# RFC5, Replication factor C subunit 5 in Sus scrofa

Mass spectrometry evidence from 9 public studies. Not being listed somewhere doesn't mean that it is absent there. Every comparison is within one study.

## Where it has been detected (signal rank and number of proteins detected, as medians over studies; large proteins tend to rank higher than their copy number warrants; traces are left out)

• granulosa cells	no. 940 of 3700 (2 studies, 640 to 1200)
• pancreatic ductal organoids	no. 2400 of 8300 (1 study)
• pancreas	no. 2800 of 6500 (2 studies, 2300 to 3300)
• anterior pituitary cells	no. 2800 of 6400 (1 study)
• liver	no. 3100 of 5600 (1 study)
• cecum	no. 2400 of 3500 (1 study)
• lung	no. 3500 of 6100 (1 study)